## CLP1 mRNA cleavage and polyadenylation factor CLP1 in Saccharomyces cerevisiae

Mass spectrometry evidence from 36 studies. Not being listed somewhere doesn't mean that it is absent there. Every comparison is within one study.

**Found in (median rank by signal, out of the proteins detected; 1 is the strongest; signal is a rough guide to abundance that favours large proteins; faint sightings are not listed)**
- meiotic cells — rank 1800 of 2600 (1 study)
- cultured cells — rank 2200 of 3800 (32 studies, middle half 1900 to 2400)

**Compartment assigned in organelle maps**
- nucleus — yeast cells

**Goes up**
- tunicamycin (4 h) vs untreated — wild-type Saccharomyces cerevisiae cells grown in SCD medium — 3.4× (n=4)
- tunicamycin (4 h) vs untreated, in rpn4 deletion cells — wild-type Saccharomyces cerevisiae cells grown in SCD medium — 2× (n=4)
- 37 °C for 60 min vs 25 °C, Hsf1-depleted Msn2/4-deleted cells — Saccharomyces cerevisiae cells — 3.2× (n=3)
- Hsf1 depletion with Msn2/Msn4 deletion vs wild type, at 37 °C for 60 min — Saccharomyces cerevisiae cells — 5.2× (n=3)
- Hsf1 depletion with Msn2/Msn4 deletion vs control strain, at 37 °C for 30 min — Saccharomyces cerevisiae anchor-away strain cells — 1.9× (n=3)
- 8 mM DTT (2 h) vs untreated — whole-cell homogenate of Saccharomyces cerevisiae (strain SSY122) cells grown in SCD medium — 2.2× (n=3)
- 2 ug/ml tunicamycin (3 h) vs untreated — whole-cell homogenate of Saccharomyces cerevisiae (strain SSY122) cells grown in SCD medium — 2.4× (n=3)
- ethanol vs glucose as carbon source, wild type — Saccharomyces cerevisiae cells — 1.6× (n=4)
- prior heat shock vs no heat shock, 20 h glucose starvation with antimycin A — haploid Saccharomyces cerevisiae cells grown in SCD medium — 1.5× (n=4)